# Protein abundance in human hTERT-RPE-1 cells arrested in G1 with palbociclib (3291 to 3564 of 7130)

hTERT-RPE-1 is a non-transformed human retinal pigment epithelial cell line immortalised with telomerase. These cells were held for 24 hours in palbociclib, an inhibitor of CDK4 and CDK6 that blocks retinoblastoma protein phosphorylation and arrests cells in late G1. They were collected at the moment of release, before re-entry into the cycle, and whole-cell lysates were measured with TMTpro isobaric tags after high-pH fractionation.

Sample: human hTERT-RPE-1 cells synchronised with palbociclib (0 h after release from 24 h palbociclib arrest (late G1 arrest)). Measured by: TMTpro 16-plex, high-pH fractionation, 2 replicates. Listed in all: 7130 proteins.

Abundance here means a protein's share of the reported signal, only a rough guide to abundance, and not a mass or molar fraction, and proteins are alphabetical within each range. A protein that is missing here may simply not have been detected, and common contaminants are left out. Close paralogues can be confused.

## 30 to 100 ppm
{"gene": "AAMP", "protein": "Angio-associated migratory cell protein"}
{"gene": "ABCB10", "protein": "ATP-binding cassette sub-family B member 10, mitochondrial"}
{"gene": "ACOX3", "protein": "Peroxisomal acyl-coenzyme A oxidase 3"}
{"gene": "ACSF3", "protein": "Malonate--CoA ligase ACSF3, mitochondrial"}
{"gene": "ACYP1", "protein": "Acylphosphatase-1"}
{"gene": "AGPAT3", "protein": "1-acyl-sn-glycerol-3-phosphate acyltransferase gamma"}
{"gene": "AHCYL1", "protein": "S-adenosylhomocysteine hydrolase-like protein 1"}
{"gene": "ANKRD1", "protein": "Ankyrin repeat domain-containing protein 1"}
{"gene": "ANKRD28", "protein": "Serine/threonine-protein phosphatase 6 regulatory ankyrin repeat subunit A"}
{"gene": "ARAP3", "protein": "Arf-GAP with Rho-GAP domain, ANK repeat and PH domain-containing protein 3"}
{"gene": "ARHGDIB", "protein": "Rho GDP-dissociation inhibitor 2"}
{"gene": "ARID1B", "protein": "AT-rich interactive domain-containing protein 1B"}
{"gene": "ARK2N", "protein": "Protein ARK2N"}
{"gene": "ARMCX2", "protein": "Armadillo repeat-containing X-linked protein 2"}
{"gene": "ASDURF", "protein": "ASNSD1 upstream open reading frame protein"}
{"gene": "ATAD3B", "protein": "ATPase family AAA domain-containing protein 3B"}
{"gene": "ATG2A", "protein": "Autophagy-related protein 2 homolog A"}
{"gene": "ATG4B", "protein": "Cysteine protease ATG4B"}
{"gene": "ATP13A3", "protein": "Polyamine-transporting ATPase 13A3"}
{"gene": "ATP5F1D", "protein": "ATP synthase F(1) complex subunit delta, mitochondrial"}
{"gene": "ATR", "protein": "Serine/threonine-protein kinase ATR"}
{"gene": "AVEN", "protein": "Cell death regulator Aven"}
{"gene": "BAG4", "protein": "BAG family molecular chaperone regulator 4"}
{"gene": "BBX", "protein": "HMG box transcription factor BBX"}
{"gene": "BICD1", "protein": "Protein bicaudal D homolog 1"}
{"gene": "BLTP3B", "protein": "Bridge-like lipid transfer protein family member 3B"}
{"gene": "BLVRB", "protein": "Flavin reductase (NADPH)"}
{"gene": "BOLA2", "protein": "BolA-like protein 2"}
{"gene": "C1GALT1C1", "protein": "C1GALT1-specific chaperone 1"}
{"gene": "CAMK1", "protein": "Calcium/calmodulin-dependent protein kinase type 1"}
{"gene": "CAMK4", "protein": "Calcium/calmodulin-dependent protein kinase type IV"}
{"gene": "CASP8", "protein": "Caspase-8"}
{"gene": "CBFB", "protein": "Core-binding factor subunit beta"}
{"gene": "CCPG1", "protein": "Cell cycle progression protein 1"}
{"gene": "CDK2", "protein": "Cyclin-dependent kinase 2"}
{"gene": "CDR2L", "protein": "Cerebellar degeneration-related protein 2-like"}
{"gene": "CEP192", "protein": "Centrosomal protein of 192 kDa"}
{"gene": "CETN2", "protein": "Centrin-2"}
{"gene": "CFAP36", "protein": "Cilia- and flagella-associated protein 36"}
{"gene": "CHAF1A", "protein": "Chromatin assembly factor 1 subunit A"}
{"gene": "CHMP3", "protein": "Charged multivesicular body protein 3"}
{"gene": "CHPF2", "protein": "Chondroitin sulfate glucuronyltransferase"}
{"gene": "CHST14", "protein": "Carbohydrate sulfotransferase 14"}
{"gene": "CHUK", "protein": "Inhibitor of nuclear factor kappa-B kinase subunit alpha"}
{"gene": "COA7", "protein": "Cytochrome c oxidase assembly factor 7"}
{"gene": "CORO1A", "protein": "Coronin-1A"}
{"gene": "COX7A2", "protein": "Cytochrome c oxidase subunit 7A2, mitochondrial"}
{"gene": "CTBP1", "protein": "C-terminal-binding protein 1"}
{"gene": "CTBP2", "protein": "C-terminal-binding protein 2"}
{"gene": "CXorf38", "protein": "Uncharacterized protein CXorf38"}
{"gene": "CYB5B", "protein": "Cytochrome b5 type B"}
{"gene": "CYP20A1", "protein": "Cytochrome P450 20A1"}
{"gene": "DAB2IP", "protein": "Disabled homolog 2-interacting protein"}
{"gene": "DBR1", "protein": "Lariat debranching enzyme"}
{"gene": "DCPS", "protein": "m7GpppX diphosphatase"}
{"gene": "DCTPP1", "protein": "dCTP pyrophosphatase 1"}
{"gene": "DDI2", "protein": "Protein DDI1 homolog 2"}
{"gene": "DDR2", "protein": "Discoidin domain-containing receptor 2"}
{"gene": "DDT", "protein": "D-dopachrome decarboxylase"}
{"gene": "DDX19A", "protein": "ATP-dependent RNA helicase DDX19A"}
{"gene": "DDX28", "protein": "Probable ATP-dependent RNA helicase DDX28"}
{"gene": "DDX39A", "protein": "ATP-dependent RNA helicase DDX39A"}
{"gene": "DHRS1", "protein": "Dehydrogenase/reductase SDR family member 1"}
{"gene": "DHX8", "protein": "ATP-dependent RNA helicase DHX8"}
{"gene": "DIMT1", "protein": "Dimethyladenosine transferase"}
{"gene": "DLGAP5", "protein": "Disks large-associated protein 5"}
{"gene": "DNM1", "protein": "Dynamin-1"}
{"gene": "DRAP1", "protein": "Dr1-associated corepressor"}
{"gene": "EDIL3", "protein": "EGF-like repeat and discoidin I-like domain-containing protein 3"}
{"gene": "EED", "protein": "Polycomb protein EED"}
{"gene": "EIF4H", "protein": "Eukaryotic translation initiation factor 4H"}
{"gene": "ELOVL1", "protein": "Very long chain fatty acid elongase 1"}
{"gene": "EMG1", "protein": "Ribosomal RNA small subunit methyltransferase NEP1"}
{"gene": "ENDOD1", "protein": "Endonuclease domain-containing 1 protein"}
{"gene": "ENSEMBL:ENSBTAP00000034412", "protein": "(Bos taurus) similar to C4b-binding protein alpha chain"}
{"gene": "EPB41L1", "protein": "Band 4.1-like protein 1"}
{"gene": "ETNK1", "protein": "Ethanolamine kinase 1"}
{"gene": "EXOSC3", "protein": "Exosome complex component RRP40"}
{"gene": "FAM111A", "protein": "Serine protease FAM111A"}
{"gene": "FBXO7", "protein": "F-box only protein 7"}
{"gene": "FBXW11", "protein": "F-box/WD repeat-containing protein 11"}
{"gene": "FIBP", "protein": "Acidic fibroblast growth factor intracellular-binding protein"}
{"gene": "GCLC", "protein": "Glutamate--cysteine ligase catalytic subunit"}
{"gene": "GET4", "protein": "Golgi to ER traffic protein 4 homolog"}
{"gene": "GHITM", "protein": "Growth hormone-inducible transmembrane protein"}
{"gene": "GLIPR1", "protein": "Glioma pathogenesis-related protein 1"}
{"gene": "GLRX", "protein": "Glutaredoxin-1"}
{"gene": "GLTP", "protein": "Glycolipid transfer protein"}
{"gene": "GMFB", "protein": "Glia maturation factor beta"}
{"gene": "GOLM2", "protein": "Protein GOLM2"}
{"gene": "GTF2A1", "protein": "Transcription initiation factor IIA subunit 1"}
{"gene": "GULP1", "protein": "PTB domain-containing engulfment adapter protein 1"}
{"gene": "H6PD", "protein": "GDH/6PGL endoplasmic bifunctional protein"}
{"gene": "HARS2", "protein": "Histidine--tRNA ligase, mitochondrial"}
{"gene": "HDAC7", "protein": "Histone deacetylase 7"}
{"gene": "HEATR3", "protein": "HEAT repeat-containing protein 3"}
{"gene": "HEATR5A", "protein": "HEAT repeat-containing protein 5A"}
{"gene": "HECTD3", "protein": "E3 ubiquitin-protein ligase HECTD3"}
{"gene": "HEG1", "protein": "Protein HEG homolog 1"}
{"gene": "HEXIM1", "protein": "Protein HEXIM1"}
{"gene": "HIBADH", "protein": "3-hydroxyisobutyrate dehydrogenase, mitochondrial"}
{"gene": "HMGN2", "protein": "Non-histone chromosomal protein HMG-17"}
{"gene": "HOMER3", "protein": "Homer protein homolog 3"}
{"gene": "HSPA13", "protein": "Heat shock 70 kDa protein 13"}
{"gene": "HYI", "protein": "Putative hydroxypyruvate isomerase"}
{"gene": "IFI35", "protein": "Interferon-induced 35 kDa protein"}
{"gene": "IL6ST", "protein": "Interleukin-6 receptor subunit beta"}
{"gene": "IMPDH1", "protein": "Inosine-5'-monophosphate dehydrogenase 1"}
{"gene": "INTS13", "protein": "Integrator complex subunit 13"}
{"gene": "INTS7", "protein": "Integrator complex subunit 7"}
{"gene": "IRF2BP2", "protein": "Interferon regulatory factor 2-binding protein 2"}
{"gene": "IRF3", "protein": "Interferon regulatory factor 3"}
{"gene": "ISY1", "protein": "Pre-mRNA-splicing factor ISY1 homolog"}
{"gene": "KDM5C", "protein": "Lysine-specific demethylase 5C"}
{"gene": "KIF22", "protein": "Kinesin-like protein KIF22"}
{"gene": "KIF3B", "protein": "Kinesin-like protein KIF3B"}
{"gene": "KIRREL1", "protein": "Kin of IRRE-like protein 1"}
{"gene": "L3HYPDH", "protein": "Trans-3-hydroxy-L-proline dehydratase"}
{"gene": "LMAN2L", "protein": "VIP36-like protein"}
{"gene": "LMCD1", "protein": "LIM and cysteine-rich domains protein 1"}
{"gene": "LRCH1", "protein": "Leucine-rich repeat and calponin homology domain-containing protein 1"}
{"gene": "LRCH4", "protein": "Leucine-rich repeat and calponin homology domain-containing protein 4"}
{"gene": "LRRC8E", "protein": "Volume-regulated anion channel subunit LRRC8E"}
{"gene": "M6PR", "protein": "Cation-dependent mannose-6-phosphate receptor"}
{"gene": "MAGT1", "protein": "Dolichyl-diphosphooligosaccharide--protein glycosyltransferase subunit MAGT1"}
{"gene": "MAPK3", "protein": "Mitogen-activated protein kinase 3"}
{"gene": "MED12", "protein": "Mediator of RNA polymerase II transcription subunit 12"}
{"gene": "MED17", "protein": "Mediator of RNA polymerase II transcription subunit 17"}
{"gene": "MGLL", "protein": "Monoglyceride lipase"}
{"gene": "MGST1", "protein": "Microsomal glutathione S-transferase 1"}
{"gene": "MICU2", "protein": "Calcium uptake protein 2, mitochondrial"}
{"gene": "MINK1", "protein": "Misshapen-like kinase 1"}
{"gene": "MOCS2", "protein": "Molybdopterin synthase catalytic subunit"}
{"gene": "MORC2", "protein": "ATPase MORC2"}
{"gene": "MRPL28", "protein": "Large ribosomal subunit protein bL28m"}
{"gene": "MRPL58", "protein": "Large ribosomal subunit protein mL62"}
{"gene": "MRPL9", "protein": "Large ribosomal subunit protein bL9m"}
{"gene": "MRPS11", "protein": "Small ribosomal subunit protein uS11m"}
{"gene": "MRPS23", "protein": "Small ribosomal subunit protein mS23"}
{"gene": "MRPS25", "protein": "Small ribosomal subunit protein mS25"}
{"gene": "MRPS35", "protein": "Small ribosomal subunit protein mS35"}
{"gene": "MSTO1", "protein": "Protein misato homolog 1"}
{"gene": "MTMR12", "protein": "Myotubularin-related protein 12"}
{"gene": "MTX1", "protein": "Metaxin-1"}
{"gene": "MVD", "protein": "Diphosphomevalonate decarboxylase"}
{"gene": "NACC1", "protein": "Nucleus accumbens-associated protein 1"}
{"gene": "NARS2", "protein": "Asparaginyl-tRNA synthetase"}
{"gene": "NDUFA12", "protein": "NADH dehydrogenase [ubiquinone] 1 alpha subcomplex subunit 12"}
{"gene": "NDUFA2", "protein": "NADH dehydrogenase [ubiquinone] 1 alpha subcomplex subunit 2"}
{"gene": "NDUFB11", "protein": "NADH dehydrogenase [ubiquinone] 1 beta subcomplex subunit 11, mitochondrial"}
{"gene": "NECTIN2", "protein": "Nectin-2"}
{"gene": "NEPRO", "protein": "Nucleolus and neural progenitor protein"}
{"gene": "NFRKB", "protein": "Nuclear factor related to kappa-B-binding protein"}
{"gene": "NFXL1", "protein": "NF-X1-type zinc finger protein NFXL1"}
{"gene": "NMT2", "protein": "Glycylpeptide N-tetradecanoyltransferase 2"}
{"gene": "NOL10", "protein": "Nucleolar protein 10"}
{"gene": "NOL7", "protein": "U3 small nucleolar RNA-associated protein NOL7"}
{"gene": "NPM3", "protein": "Nucleoplasmin-3"}
{"gene": "NUDT1", "protein": "Oxidized purine nucleoside triphosphate hydrolase"}
{"gene": "OPHN1", "protein": "Oligophrenin-1"}
{"gene": "OSBPL1A", "protein": "Oxysterol-binding protein-related protein 1"}
{"gene": "PAK1", "protein": "Serine/threonine-protein kinase PAK 1"}
{"gene": "PARP9", "protein": "Protein mono-ADP-ribosyltransferase PARP9"}
{"gene": "PFDN1", "protein": "Prefoldin subunit 1"}
{"gene": "PFDN4", "protein": "Prefoldin subunit 4"}
{"gene": "PGP", "protein": "Glycerol-3-phosphate phosphatase"}
{"gene": "PHIP", "protein": "PH-interacting protein"}
{"gene": "PIK3R2", "protein": "Phosphatidylinositol 3-kinase regulatory subunit beta"}
{"gene": "PIR", "protein": "Pirin"}
{"gene": "PLA2G4A", "protein": "Cytosolic phospholipase A2"}
{"gene": "PLEKHA2", "protein": "Pleckstrin homology domain-containing family A member 2"}
{"gene": "PMVK", "protein": "Phosphomevalonate kinase"}
{"gene": "PNKP", "protein": "Bifunctional polynucleotide phosphatase/kinase"}
{"gene": "POLD2", "protein": "DNA polymerase delta subunit 2"}
{"gene": "POLR3B", "protein": "DNA-directed RNA polymerase III subunit RPC2"}
{"gene": "PPIE", "protein": "Peptidyl-prolyl cis-trans isomerase E"}
{"gene": "PPP4R3A", "protein": "Serine/threonine-protein phosphatase 4 regulatory subunit 3A"}
{"gene": "PRCC", "protein": "Proline-rich protein PRCC"}
{"gene": "PRIM1", "protein": "DNA primase small subunit"}
{"gene": "PRSS23", "protein": "Serine protease 23"}
{"gene": "PTRHD1", "protein": "Putative peptidyl-tRNA hydrolase PTRHD1"}
{"gene": "PUDP", "protein": "Pseudouridine-5'-phosphatase"}
{"gene": "PVR", "protein": "Poliovirus receptor"}
{"gene": "PYCR3", "protein": "Pyrroline-5-carboxylate reductase 3"}
{"gene": "PYROXD2", "protein": "Pyridine nucleotide-disulfide oxidoreductase domain-containing protein 2"}
{"gene": "Q6ZSR9", "protein": "Uncharacterized protein FLJ45252"}
{"gene": "QRICH1", "protein": "Transcriptional regulator QRICH1"}
{"gene": "RAB23", "protein": "Ras-related protein Rab-23"}
{"gene": "RAB5A", "protein": "Ras-related protein Rab-5A"}
{"gene": "RAB8A", "protein": "Ras-related protein Rab-8A"}
{"gene": "RALA", "protein": "Ras-related protein Ral-A"}
{"gene": "RALGAPA1", "protein": "Ral GTPase-activating protein subunit alpha-1"}
{"gene": "RALGAPB", "protein": "Ral GTPase-activating protein subunit beta"}
{"gene": "RAP1A", "protein": "Ras-related protein Rap-1A"}
{"gene": "RARS2", "protein": "Probable arginine--tRNA ligase, mitochondrial"}
{"gene": "RBBP4", "protein": "Histone-binding protein RBBP4"}
{"gene": "RBM45", "protein": "RNA-binding protein 45"}
{"gene": "RBM5", "protein": "RNA-binding protein 5"}
{"gene": "REXO4", "protein": "RNA exonuclease 4"}
{"gene": "RHOA", "protein": "Transforming protein RhoA"}
{"gene": "RHOC", "protein": "Rho-related GTP-binding protein RhoC"}
{"gene": "RHOT2", "protein": "Mitochondrial Rho GTPase 2"}
{"gene": "RIOK2", "protein": "Serine/threonine-protein kinase RIO2"}
{"gene": "RIOK3", "protein": "Serine/threonine-protein kinase RIO3"}
{"gene": "RLIG1", "protein": "RNA ligase 1"}
{"gene": "RNF123", "protein": "E3 ubiquitin-protein ligase RNF123"}
{"gene": "RPA3", "protein": "Replication protein A 14 kDa subunit"}
{"gene": "RPL7L1", "protein": "Ribosomal protein uL30-like"}
{"gene": "RPRD1B", "protein": "Regulation of nuclear pre-mRNA domain-containing protein 1B"}
{"gene": "RPS27A", "protein": "Ubiquitin-ribosomal protein eS31 fusion protein"}
{"gene": "SCFD2", "protein": "Sec1 family domain-containing protein 2"}
{"gene": "SEC14L1", "protein": "SEC14-like protein 1"}
{"gene": "SEH1L", "protein": "Nucleoporin SEH1"}
{"gene": "SETD2", "protein": "Histone-lysine N-methyltransferase SETD2"}
{"gene": "SF3B6", "protein": "Splicing factor 3B subunit 6"}
{"gene": "SFSWAP", "protein": "Splicing factor, suppressor of white-apricot homolog"}
{"gene": "SHMT1", "protein": "Serine hydroxymethyltransferase, cytosolic"}
{"gene": "SLC12A9", "protein": "Solute carrier family 12 member 9"}
{"gene": "SLC26A2", "protein": "Sulfate transporter"}
{"gene": "SMARCAL1", "protein": "SWI/SNF-related matrix-associated actin-dependent regulator of chromatin subfamily A-like protein 1"}
{"gene": "SMG6", "protein": "Telomerase-binding protein EST1A"}
{"gene": "SMG7", "protein": "Nonsense-mediated mRNA decay factor SMG7"}
{"gene": "SNRPB2", "protein": "U2 small nuclear ribonucleoprotein B''"}
{"gene": "SPC24", "protein": "Kinetochore protein Spc24"}
{"gene": "SPIRE1", "protein": "Protein spire homolog 1"}
{"gene": "SPR", "protein": "Sepiapterin reductase"}
{"gene": "SRA1", "protein": "Steroid receptor RNA activator 1"}
{"gene": "SSH1", "protein": "Protein phosphatase Slingshot homolog 1"}
{"gene": "STX2", "protein": "Syntaxin-2"}
{"gene": "STXBP4", "protein": "Syntaxin-binding protein 4"}
{"gene": "SUCO", "protein": "SUN domain-containing ossification factor"}
{"gene": "SUMO1", "protein": "Small ubiquitin-related modifier 1"}
{"gene": "TACC3", "protein": "Transforming acidic coiled-coil-containing protein 3"}
{"gene": "TAF7", "protein": "Transcription initiation factor TFIID subunit 7"}
{"gene": "TAOK2", "protein": "Serine/threonine-protein kinase TAO2"}
{"gene": "TAOK3", "protein": "Serine/threonine-protein kinase TAO3"}
{"gene": "TAP1", "protein": "Antigen peptide transporter 1"}
{"gene": "TAP2", "protein": "Antigen peptide transporter 2"}
{"gene": "TBC1D24", "protein": "TBC1 domain family member 24"}
{"gene": "TBC1D8B", "protein": "TBC1 domain family member 8B"}
{"gene": "TDP1", "protein": "Tyrosyl-DNA phosphodiesterase 1"}
{"gene": "TERF2", "protein": "Telomeric repeat-binding factor 2"}
{"gene": "TFIP11", "protein": "Tuftelin-interacting protein 11"}
{"gene": "TGFB2", "protein": "Transforming growth factor beta-2 proprotein"}
{"gene": "THTPA", "protein": "Thiamine-triphosphatase"}
{"gene": "THY1", "protein": "Thy-1 membrane glycoprotein"}
{"gene": "TIA1", "protein": "Cytotoxic granule associated RNA binding protein TIA1"}
{"gene": "TIAL1", "protein": "Nucleolysin TIAR"}
{"gene": "TMSB10", "protein": "Thymosin beta-10"}
{"gene": "TNS2", "protein": "Tensin-2"}
{"gene": "TRAPPC3", "protein": "Trafficking protein particle complex subunit 3"}
{"gene": "TRAPPC4", "protein": "Trafficking protein particle complex subunit 4"}
{"gene": "TRIM26", "protein": "Tripartite motif-containing protein 26"}
{"gene": "TRMT112", "protein": "Multifunctional methyltransferase subunit TRM112-like protein"}
{"gene": "TUSC3", "protein": "Dolichyl-diphosphooligosaccharide--protein glycosyltransferase subunit TUSC3"}
{"gene": "TXNDC17", "protein": "Thioredoxin domain-containing protein 17"}
{"gene": "UBE2D3", "protein": "Ubiquitin-conjugating enzyme E2 D3"}
{"gene": "UBE2R2", "protein": "Ubiquitin-conjugating enzyme E2 R2"}
{"gene": "UEVLD", "protein": "Ubiquitin-conjugating enzyme E2 variant 3"}
{"gene": "UHRF1", "protein": "E3 ubiquitin-protein ligase UHRF1"}
{"gene": "URI1", "protein": "Unconventional prefoldin RPB5 interactor 1"}
{"gene": "USE1", "protein": "Vesicle transport protein USE1"}
{"gene": "USP4", "protein": "Ubiquitin carboxyl-terminal hydrolase 4"}
{"gene": "UTP3", "protein": "Something about silencing protein 10"}
{"gene": "VKORC1", "protein": "Vitamin K epoxide reductase complex subunit 1"}
{"gene": "VPS37A", "protein": "Vacuolar protein sorting-associated protein 37A"}
{"gene": "WDR37", "protein": "WD repeat-containing protein 37"}
{"gene": "WDR70", "protein": "WD repeat-containing protein 70"}
{"gene": "WNT5B", "protein": "Protein Wnt-5b"}
{"gene": "ZBTB8OS", "protein": "Protein archease"}
{"gene": "ZC3HC1", "protein": "Zinc finger C3HC-type protein 1"}
{"gene": "ZMAT2", "protein": "Zinc finger matrin-type protein 2"}
{"gene": "ZMIZ1", "protein": "Zinc finger MIZ domain-containing protein 1"}
{"gene": "ZMYM3", "protein": "Zinc finger MYM-type protein 3"}